# Chlorocebus sabaeus FYCO1 (FYVE and coiled-coil domain containing 1)

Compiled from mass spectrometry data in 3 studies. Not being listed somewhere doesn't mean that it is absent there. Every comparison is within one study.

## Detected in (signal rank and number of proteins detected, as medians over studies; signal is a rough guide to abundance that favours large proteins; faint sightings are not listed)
- Vero E6 cells (Chlorocebus sabaeus with Severe acute respiratory syndrome coronavirus 2); #2300 of 5200 (2 studies, 1000 to 3600)
- Vero E6 cells; #2500 of 5100 (2 studies, 1200 to 3800)
- COS-7 cells; #3800 of 7900 (1 study)